Thioredoxin H-type (TRXH) in Chlamydomonas reinhardtii

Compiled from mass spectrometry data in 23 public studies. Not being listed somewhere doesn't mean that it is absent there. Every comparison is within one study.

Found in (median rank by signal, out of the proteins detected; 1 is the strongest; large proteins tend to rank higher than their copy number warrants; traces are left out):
• cultured cells: no. 460 of 2400 (20 studies, middle half 320 to 630)

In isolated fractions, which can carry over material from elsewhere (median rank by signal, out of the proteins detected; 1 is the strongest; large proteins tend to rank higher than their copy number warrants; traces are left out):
• flagella, membrane and matrix: no. 62 of 560 (1 study)
• cilia: no. 84 of 940 (1 study)
• cultured cells, culture medium: no. 130 of 690 (1 study)
• cultured cells, thylakoids: no. 450 of 2200 (1 study)